**Chlorocebus sabaeus Mitochondrial trans-2-enoyl-CoA reductase (MECR)**

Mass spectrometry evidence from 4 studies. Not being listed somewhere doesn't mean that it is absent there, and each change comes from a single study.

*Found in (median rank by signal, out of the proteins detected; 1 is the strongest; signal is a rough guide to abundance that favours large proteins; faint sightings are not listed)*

* Vero E6 cells: no. 1400 of 5100 (2 studies, 1100 to 1700)
* Vero E6 cells (Chlorocebus sabaeus with Severe acute respiratory syndrome coronavirus 2): no. 1700 of 4400 (3 studies, 1300 to 2000)
* COS-7 cells: no. 3100 of 7900 (1 study)